Tyrosine--tRNA ligase (YARS) in Gallus gallus [F1NJU7]

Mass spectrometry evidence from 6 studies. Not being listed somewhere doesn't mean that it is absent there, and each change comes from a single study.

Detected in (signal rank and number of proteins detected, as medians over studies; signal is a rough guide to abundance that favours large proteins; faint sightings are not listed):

• DT40 cells; #230 of 5100 (2 studies, 94 to 370)
• midbrain; #450 of 5800 (1 study)
• chondrogenic micromass culture; #700 of 5900 (1 study)
• embryonic fibroblasts; #490 of 2300 (1 study)
• brain; #1000 of 6300 (1 study)

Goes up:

• day 15 vs day 1 of chondrogenic culture [chondrogenic micromass cultures from chicken embryonic limb bud chondroprogenitor cells]: 1.6-fold (n=3)